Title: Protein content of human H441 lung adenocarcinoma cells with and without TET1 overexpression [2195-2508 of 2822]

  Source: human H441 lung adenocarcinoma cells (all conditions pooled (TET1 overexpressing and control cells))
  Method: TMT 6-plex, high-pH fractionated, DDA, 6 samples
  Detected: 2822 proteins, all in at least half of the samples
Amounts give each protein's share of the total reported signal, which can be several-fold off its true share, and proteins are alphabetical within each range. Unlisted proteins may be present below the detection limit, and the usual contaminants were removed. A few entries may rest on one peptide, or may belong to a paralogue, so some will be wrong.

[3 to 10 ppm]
AAMDC; ABCB7; ABCF1; ABCF3; ABHD12; ACAT2; ACOT7; ACOX3; ACP1; ARID1A; ARMC1; ARPC1B; ASH2L; ATP1A3; ATP6V1F; ATP7A; ATP9B; BAG6; BCL7C; BLVRA; BPNT2; BPTF.
BROX; BSPRY; CADM1; CARS1; CASP6; CC2D1A; CD40; CDIPT; CEPT1; CGAS; CHAF1A; CHCHD1; CHTOP; CISD3; CLPTM1L; CMPK1; CNN2; CNOT3; COPS3; CRAT; CRK; CST6.
CTSA; CUL5; CYRIB; DAG1; DCBLD2; DCTD; DCUN1D1; DDX42; DDX60; DERL1; DIDO1; DNAJC10; DNAJC7; DOCK9; DYNC1I2; EIF2AK2; EIF2B3; EIF3K; EIF4E2; EIF4EBP1; ELMOD2; ELOVL1.
EMC8; EPB41L4B; EPS8L2; EXOC5; EXOSC6; EXPH5; FAF1; FDPS; FKBP7; FNBP1L; FYCO1; FZD6; GAK; GALNT12; GALNT4; GATC; GDAP1; GGCT; GIGYF2; GLYR1; GOLM2; GSTO1.
GTF2B; GTF2F1; HMGA2; HMOX1; HNMT; HOOK1; HSD17B7; HSD17B8; HTATIP2; HTRA2; IFIT3; INTS3; IPO7; IRF2BP2; KGD4; LAMTOR1; LARP4; LARP4B; LAS1L; LEMD3; LGALS9; LIMCH1.
LRRC8A; LYPLA2; MACROD1; MAGED2; MAP2K4; MAT2A; MDN1; MED16; MED17; MED8; MFSD10; MGMT; MGST2; MGST3; MLF2; MMP24OS; MPZL2; MRGBP; MRPL41; MRPS33; MRPS5; MVD.
MYH10; MYO18A; NACC1; NCAPH; NCBP2; NDUFA7; NDUFA8; NDUFB9; NECAP1; NHSL3; NME3; NOM1; NOP14; NSMCE3; NUDCD1; NUDCD2; ORMDL2; P3H1; PATJ; PCCB; PDIA5; PDK1.
PDLIM2; PEPD; PIGK; PIGO; PLBD2; PLD3; PLRG1; PM20D2; PNP; PNPLA6; POLD1; POLG2; POLR2C; POM121; PPP2R5D; PRMT5; PRRC2A; PSMD14; PSMD9; PSME2; PTGR3; PTPRF.
PVR; RABL3; RAPH1; RBM12B; RBM27; RCC1L; RDH13; RFC2; RHOT1; RIDA; RMDN1; RSAD2; SARS1; SC5D; SEH1L; SEPTIN10; SIPA1; SKIC2; SLC29A1; SLC39A14; SLC4A1AP; SMARCA1.
SMCHD1; SNX27; SP140L; SPAG9; SPINT2; SRPK1; STAMBP; SUGP2; SUPT4H1; SUPT6H; SURF4; SURF6; SYMPK; SYS1; TAF12; TAP1; TAX1BP1; TFIP11; THOC6; THUMPD1; TKFC; TLK2.
TMBIM1; TMEM185A; TMEM30A; TOM1L2; TOP2B; TRAPPC3; TRAPPC5; TRRAP; TXNIP; UBQLN2; UBR4; UCHL5; UNC45A; UTP25; UTP3; WDR18; WDR33; WLS; WNK1; XPO5; XYLT2; YES1.
YIPF3; ZFAND6; ZMYND8.

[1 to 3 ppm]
ABR; ACSF3; ARL1; BCS1L; BMI1; COA4; COPS8; CUL2; DDX28; DLG1; DNTTIP1; ECHDC1; EML2; EPS15L1; FN1; GALNT1; GTF2F2; HSPA14.
ISOC1; KYAT3; LPCAT3; LSS; LTBP3; LUZP1; MAP7D1; MCAT; MED6; MOB1B; MRPS15; MRPS23; MRPS35; NBAS; NDUFS5; NEMP1; NF1; NFATC2IP.
OCLN; OXSR1; PAF1; PAPSS2; PARN; PI4K2B; PLPP3; PNISR; PRPF38A; RAI1; RPL36; RPUSD4; RRAS2; SACM1L; SAP130; SFT2D3; SLC1A4; SPNS1.
SPPL2A; SRFBP1; STIM2; TBL1XR1; TEFM; THOP1; TMEM30B; TNPO1; TRIP12; TXNRD2; UBE2D3; VPS53; WDR70; ZFP36L1; ZNF217.